# Rattus norvegicus Gucy1a3 (guanylate cyclase 1, soluble, alpha 3) [ENSRNOP00000017190]

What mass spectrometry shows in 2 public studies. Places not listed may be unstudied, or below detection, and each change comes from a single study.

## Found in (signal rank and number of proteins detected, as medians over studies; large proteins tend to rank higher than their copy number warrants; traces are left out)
  left atrium; #3000 of 5600 (1 study)
  right atrium; #3200 of 5700 (1 study)
  left ventricle; #3100 of 5400 (1 study)
  right ventricle; #3100 of 5300 (1 study)

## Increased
  neonatal rat ventricular myocytes in culture; Tbx18 transduction vs GFP transduction: 1.5-fold (n=5)